## Plasma polar metabolites in young versus adult male C57BL/6 mice on chow

Plasma polar metabolites were compared between young (8-12 weeks) and adult (24-28 weeks) male C57BL/6 mice on the same standard chow. Samples were taken after a four-hour fast at three times of day and extracted with an automated MTBE/methanol liquid-liquid extraction. They were measured by HILIC LC-MS in positive mode.

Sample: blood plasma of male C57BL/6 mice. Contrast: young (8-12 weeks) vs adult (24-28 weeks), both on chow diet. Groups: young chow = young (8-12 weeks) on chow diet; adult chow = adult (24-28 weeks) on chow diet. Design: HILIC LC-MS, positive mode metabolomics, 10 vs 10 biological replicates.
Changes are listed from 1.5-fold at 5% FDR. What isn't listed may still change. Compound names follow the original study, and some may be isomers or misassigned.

Of 123 compounds compared, none was higher and 3 lower in “young chow” than in “adult chow”.

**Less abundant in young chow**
* Hippuric acid  13x
* Anserine  1.9x
* 3-Methylhistidine  1.6x

The largest difference is hippuric acid, a gut-microbial product of dietary aromatic compounds, which is far lower in young mice. Anserine and 3-methylhistidine, histidine derivatives linked to muscle and dietary meat or fish, are also lower in young mice. The age groups were separate cohorts, so differences in microbiota or diet history may contribute.